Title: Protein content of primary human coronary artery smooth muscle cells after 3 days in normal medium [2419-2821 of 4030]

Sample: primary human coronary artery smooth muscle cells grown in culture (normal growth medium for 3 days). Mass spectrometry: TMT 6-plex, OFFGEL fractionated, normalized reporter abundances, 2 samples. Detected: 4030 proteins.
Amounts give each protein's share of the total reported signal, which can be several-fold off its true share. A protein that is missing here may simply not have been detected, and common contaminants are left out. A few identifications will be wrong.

- PGLS	66 ppm
- NUP153	66 ppm
- SNRPD1	66 ppm
- FECH	66 ppm
- MOXD1	66 ppm
- KIDINS220	66 ppm
- MRPS35	66 ppm
- PPIH	66 ppm
- PYCR2	66 ppm
- 5'-3' exoribonuclease (B3KMC9)	66 ppm
- CSNK2A2	66 ppm
- CPOX	66 ppm
- GNL3	66 ppm
- Thymidine phosphorylase (B2RBL3)	66 ppm
- SBF1	66 ppm
- VPS45	65 ppm
- TMEM200A	65 ppm
- LEMD2	65 ppm
- CDR2	65 ppm
- MTREX	65 ppm
- SACS	65 ppm
- CNRIP1	65 ppm
- BCAT2	65 ppm
- TBC1D10B	65 ppm
- AGO3	65 ppm
- NUDCD2	65 ppm
- AKAP13	65 ppm
- SEC24A	65 ppm
- PHF5A	65 ppm
- NUP58	64 ppm
- PRKCI	64 ppm
- RBM28	64 ppm
- TMED4	64 ppm
- STRN3	64 ppm
- RRM1	64 ppm
- DLGAP4	64 ppm
- CRAT	64 ppm
- DBI	64 ppm
- TPD52L1	64 ppm
- TNFAIP3	64 ppm
- SPG21	64 ppm
- PDXK	64 ppm
- OCIAD1	64 ppm
- QSOX2	64 ppm
- cDNA, FLJ93375, highly similar to Homo sapiens ZW10, kinetochore associated, homolog (Drosophila) (ZW10), mRNA (B2R7C2)	63 ppm
- PRXL2A	63 ppm
- SYNC	63 ppm
- cDNA FLJ76964, highly similar to Homo sapiens tropomodulin 2 (neuronal) (TMOD2), mRNA (A8K9L8)	63 ppm
- RBBP9	63 ppm
- PPP1R2	63 ppm
- cDNA FLJ10228 fis, clone HEMBB1000119, highly similar to N-acetylserotonin O-methyltransferase-like protein (B3KM43)	63 ppm
- SNX17	63 ppm
- HSPA12A	63 ppm
- RBM22	63 ppm
- ABCD1	63 ppm
- H1-2	63 ppm
- RAB12	63 ppm
- NDUFB5	63 ppm
- DHCR7	63 ppm
- PCBD1	63 ppm
- YTHDC1	63 ppm
- NF1	62 ppm
- ATXN10	62 ppm
- KLC2	62 ppm
- EIF3K	62 ppm
- DCTN3	62 ppm
- COG2	62 ppm
- DCUN1D1	62 ppm
- CISD2	62 ppm
- RFK	62 ppm
- STX2	62 ppm
- BAZ1B	62 ppm
- NT5DC2	62 ppm
- PRRC2A (A0A1U9X972)	62 ppm
- BCL10	62 ppm
- VCPIP1	62 ppm
- ADI1	62 ppm
- LACC1	61 ppm
- SNX12	61 ppm
- EIF2B5	61 ppm
- PTEN	61 ppm
- RB1CC1	61 ppm
- CETN2	61 ppm
- ACACA	61 ppm
- cDNA FLJ61387, highly similar to Homo sapiens conserved nuclear protein NHN1 (NHN1), mRNA (B4DTK7)	61 ppm
- ALYREF	61 ppm
- MRAS	61 ppm
- UBE2Q1	61 ppm
- RIDA	61 ppm
- CROT	61 ppm
- SPECC1	60 ppm
- NDUFC2	60 ppm
- MARCKSL1	60 ppm
- VPS33B	60 ppm
- SCCPDH	60 ppm
- cDNA FLJ76871, highly similar to Homo sapiens DEAH (Asp-Glu-Ala-His) box polypeptide 38 (DHX38), mRNA (A8K6G9)	60 ppm
- HEATR1	60 ppm
- NDUFB8	60 ppm
- GNG5	60 ppm
- ANTXR1	60 ppm
- Nucleolar complex protein 3 homolog (A8K905)	60 ppm
- HSPA13	60 ppm
- ACYP2	60 ppm
- RAB34	60 ppm
- SCAMP3	59 ppm
- LRRC40	59 ppm
- MFN2	59 ppm
- PSPH	59 ppm
- RABL6	59 ppm
- ATP7A	59 ppm
- IPO8	59 ppm
- ELMOD2	59 ppm
- CD200	59 ppm
- TM7SF3	59 ppm
- MRPS27	59 ppm
- ARF4	59 ppm
- RAP1A	59 ppm
- ACTR1B	59 ppm
- VPS36	59 ppm
- NIPSNAP2	59 ppm
- PIP4K2A	59 ppm
- ABCA1	58 ppm
- ANXA10	58 ppm
- UBE4B	58 ppm
- NRBF2	58 ppm
- NIP7	58 ppm
- DNAJC25	58 ppm
- NEK1	58 ppm
- IDH3G	58 ppm
- CHUK	58 ppm
- CDC73	58 ppm
- LUM	58 ppm
- XRCC4	58 ppm
- NENF	58 ppm
- CSNK1D	58 ppm
- NUDT2	58 ppm
- cDNA FLJ75219 (A8K8G8)	58 ppm
- DDX60	58 ppm
- NDUFAF4	58 ppm
- EDC4	58 ppm
- OSBPL3	58 ppm
- OTUD6B	58 ppm
- DNAJB14	58 ppm
- LOC56901	57 ppm
- GAP43	57 ppm
- GNPNAT1	57 ppm
- LTN1	57 ppm
- GTF2F2	57 ppm
- CNOT10	57 ppm
- cDNA FLJ54030, highly similar to Polymerase delta-interacting protein 3 (B4E0L0)	57 ppm
- TMCO3	57 ppm
- SIRT2	57 ppm
- CXCL6	57 ppm
- VWA5A	57 ppm
- RANBP3	57 ppm
- PDE1C	57 ppm
- BAIAP2	57 ppm
- ADISSP	57 ppm
- GAPVD1	57 ppm
- PPP3CC	57 ppm
- SERF2	57 ppm
- Structural maintenance of chromosomes protein (A8K984)	57 ppm
- CIAO1	57 ppm
- CSTF1	57 ppm
- cDNA, FLJ92856, highly similar to Homo sapiens protein kinase, AMP-activated, beta 1 non-catalytic subunit (PRKAB1), mRNA (B2R6A0)	57 ppm
- CDC16	57 ppm
- CDA	57 ppm
- UBASH3B	57 ppm
- RPP40	56 ppm
- N-PAC	56 ppm
- FEN1	56 ppm
- SULT1E1	56 ppm
- TMED3	56 ppm
- Phosphoinositide phospholipase C (A8K8F9)	56 ppm
- MARK2	56 ppm
- SRPK2	56 ppm
- ABLIM3	56 ppm
- VPS53	56 ppm
- UBXN6	56 ppm
- PACSIN3	56 ppm
- GRSF1	56 ppm
- APIP	55 ppm
- NOP10	55 ppm
- CDC23	55 ppm
- SMAD4	55 ppm
- CCDC25	55 ppm
- ILKAP	55 ppm
- CHERP	55 ppm
- VPS37A	55 ppm
- THBS3	55 ppm
- POLR2B	55 ppm
- RPP30	55 ppm
- RBM26	55 ppm
- PTGS2	55 ppm
- SGTB	55 ppm
- NSA2	55 ppm
- USP39	55 ppm
- STRN	55 ppm
- TUBGCP2	55 ppm
- FER	55 ppm
- ERBIN	55 ppm
- BORCS5	55 ppm
- DNA-directed RNA polymerase subunit RPABC1 (E5KT65)	55 ppm
- EEF1E1	55 ppm
- ZFYVE1	55 ppm
- Testicular tissue protein Li 61 (A0A140VJI7)	55 ppm
- FCHO2	55 ppm
- SOD1	55 ppm
- SLC2A13	55 ppm
- TMEM115	55 ppm
- NEDD4	55 ppm
- MAP3K7	55 ppm
- PCOLCE	54 ppm
- TLR3	54 ppm
- NIPSNAP3A	54 ppm
- NUP155	54 ppm
- HOMER3	54 ppm
- RASA2	54 ppm
- COL4A2	54 ppm
- DDX27	54 ppm
- EDEM3	54 ppm
- SNRPA1	54 ppm
- MYCBP2	54 ppm
- COX5B	54 ppm
- PIK3C3	54 ppm
- PCTK2	54 ppm
- ADRBK1	54 ppm
- PPCS	54 ppm
- GALE	54 ppm
- ANKIB1	54 ppm
- BTN2A1	54 ppm
- SNX8	54 ppm
- BABAM2	54 ppm
- Polio virus related protein 2, alpha isoform (Q9UEI6)	54 ppm
- SCFD2	54 ppm
- Pantothenate kinase 4 (B4DHW9)	54 ppm
- Tissue factor (B2R6M5)	54 ppm
- YTHDF1	54 ppm
- CD151	54 ppm
- CPSF7	54 ppm
- FLJ22555	54 ppm
- PLPP3	54 ppm
- SPG11	54 ppm
- PSMG2	53 ppm
- NGDN	53 ppm
- GK	53 ppm
- GUK1	53 ppm
- FXR2	53 ppm
- DNAJC19	53 ppm
- Testicular secretory protein Li 41 (A0A140VK41)	53 ppm
- CCND1	53 ppm
- FTO	53 ppm
- EXT2	53 ppm
- PTBP3	53 ppm
- CRELD1	53 ppm
- Testicular secretory protein Li 8 (A0A140VK08)	53 ppm
- RIOK3	53 ppm
- GOLPH3L	53 ppm
- EXOSC10	53 ppm
- BUD31	53 ppm
- EGLN1	53 ppm
- MRPL37	53 ppm
- SPRYD4	53 ppm
- NT5C3A	53 ppm
- cDNA, FLJ95416, highly similar to Homo sapiens phosphatidylinositol glycan, class S (PIGS), mRNA (B2RBB2)	53 ppm
- IRGQ	53 ppm
- MSRA	52 ppm
- DDX54	52 ppm
- CDK5RAP3	52 ppm
- RTF1	52 ppm
- MAGI1	52 ppm
- PPP1R10	52 ppm
- DNAJA3	52 ppm
- EFR3A	52 ppm
- TRIR	52 ppm
- CC2D1A	52 ppm
- QRICH1	52 ppm
- NUP62	52 ppm
- DDX50	52 ppm
- COG3	52 ppm
- SRRM1	52 ppm
- cDNA FLJ56431, highly similar to Conserved oligomeric Golgi complex component 6 (B4DG73)	52 ppm
- CDK9	52 ppm
- TNIK	52 ppm
- SLC25A22	52 ppm
- BCAR1	52 ppm
- TOB3 (Q96T67)	52 ppm
- WDR5	51 ppm
- RHOT2	51 ppm
- RBM34	51 ppm
- CAPN5	51 ppm
- CRIM1	51 ppm
- MICALL1	51 ppm
- MTARC2	51 ppm
- VPS25	51 ppm
- RPL7L1	51 ppm
- SDAD1	51 ppm
- RPS26	51 ppm
- Alpha-(1,6)-fucosyltransferase (A8K8P8)	51 ppm
- RELA	51 ppm
- CDKN2AIP	51 ppm
- CRYL1	51 ppm
- PIK3R1	51 ppm
- SOAT1	51 ppm
- TSC2	51 ppm
- CALCOCO1	51 ppm
- ARFGAP2	51 ppm
- POLDIP2	51 ppm
- GRAMD2B	51 ppm
- CTBP1	51 ppm
- METTL7A	50 ppm
- COMMD9	50 ppm
- cDNA, FLJ93048, highly similar to Homo sapiens synaptobrevin-like 1 (SYBL1), mRNA (B2R6P4)	50 ppm
- UTP15	50 ppm
- PTRHD1	50 ppm
- DCAF6	50 ppm
- COL16A1	50 ppm
- UPF2	50 ppm
- feat	50 ppm
- C14orf133	50 ppm
- SHFL	50 ppm
- PKN1	50 ppm
- PPP6R2	50 ppm
- cDNA FLJ55237, highly similar to Homo sapiens activating signal cointegrator 1 complex subunit 1 (ASCC1), mRNA (B7Z518)	50 ppm
- ELAC2	50 ppm
- SEC24B	49 ppm
- PTPN9	49 ppm
- ACADSB	49 ppm
- C75F (Q71N00)	49 ppm
- JPT2	49 ppm
- NXF1	49 ppm
- IRAG1	49 ppm
- CAV2	49 ppm
- cDNA, FLJ93412, highly similar to Homo sapiens replication protein A2, 32kDa (RPA2), mRNA (B2R7E8)	49 ppm
- MGLL	49 ppm
- TRIM33	49 ppm
- SLC35A4	49 ppm
- PLRG1	49 ppm
- SH3D19	49 ppm
- TRIP4	49 ppm
- ZNF512	49 ppm
- USP4	49 ppm
- MCC	49 ppm
- MRPL41	49 ppm
- GPC4	49 ppm
- BAG5	49 ppm
- SUGP2	49 ppm
- EPN2	48 ppm
- MRPL28	48 ppm
- TOLLIP	48 ppm
- EMC2	48 ppm
- NIF3L1	48 ppm
- ITPR2	48 ppm
- cDNA FLJ60834, highly similar to Engulfment and cell motility protein 2 (CED-12 homolog A) (B4DRL5)	48 ppm
- VPS26C	48 ppm
- cDNA FLJ76493, highly similar to Homo sapiens N-deacetylase/N-sulfotransferase (heparan glucosaminyl) 1 (NDST1), mRNA (A8K8T3)	48 ppm
- DDX20	48 ppm
- ZZEF1	48 ppm
- TXNRD2	48 ppm
- cDNA FLJ12434 fis, clone NT2RM1000037, highly similar to Homo sapiens KIAA0690 protein (B3KMR5)	48 ppm
- cDNA FLJ61068, highly similar to Amyloid beta A4 protein-bindingfamily B member 2 (Fe65-like protein) (B4E2F2)	48 ppm
- GNL2	48 ppm
- MRPS15	48 ppm
- TBC1D13	48 ppm
- cDNA FLJ39026 fis, clone NT2RP7005675 (B3KU05)	47 ppm
- TSC1	47 ppm
- PPL	47 ppm
- MPHOSPH10	47 ppm
- KIF3C	47 ppm
- FAM82C	47 ppm
- BRD3	47 ppm
- SQLE	47 ppm
- CNTNAP1	47 ppm
- GADD45GIP1	47 ppm
- CDC34	47 ppm
- GOLPH3	47 ppm
- TRIM38	47 ppm
- ANAPC4	47 ppm
- LDLR	47 ppm
- IMPACT	47 ppm
- VPS4A	47 ppm
- PALM	47 ppm
- ELP2	47 ppm
- PPM2C	47 ppm
- NCS1	47 ppm
- SPTLC2	47 ppm
- PAWR	46 ppm
- MRPS9	46 ppm
- C17orf75	46 ppm
- SLC4A1AP	46 ppm
- LRRC8A	46 ppm
- HEL-S-302	46 ppm
- GUSB	46 ppm
- ZNF185	46 ppm
- PEX1	46 ppm
- VASN	46 ppm
- RNASEL	46 ppm
- LARS2	46 ppm
- RPTOR	46 ppm
- PGAM5	46 ppm
- GNAS	46 ppm
- LSM14A	46 ppm
- UBE3A	46 ppm